Calcium dodecin (secE2), Mycobacterium tuberculosis [Q6MX43]

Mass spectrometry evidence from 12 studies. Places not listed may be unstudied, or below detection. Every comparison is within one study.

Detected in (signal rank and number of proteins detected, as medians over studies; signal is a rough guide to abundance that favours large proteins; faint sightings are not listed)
- cultured cells — #200 of 2000 (11 studies, middle half 130 to 220)

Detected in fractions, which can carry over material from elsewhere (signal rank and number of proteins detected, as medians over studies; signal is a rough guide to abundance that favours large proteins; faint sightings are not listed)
- cultured cells, culture medium — #120 of 780 (1 study)

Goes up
- acid stress pH 4.5 vs pH 6.5, in cell lysate of Mycobacterium tuberculosis clinical isolate S169 cultures: 1.6× (n=3)

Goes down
- acid stress pH 4.5 vs pH 6.5, in culture filtrate of Mycobacterium tuberculosis clinical isolate S169 cultures: 1.6× (n=3)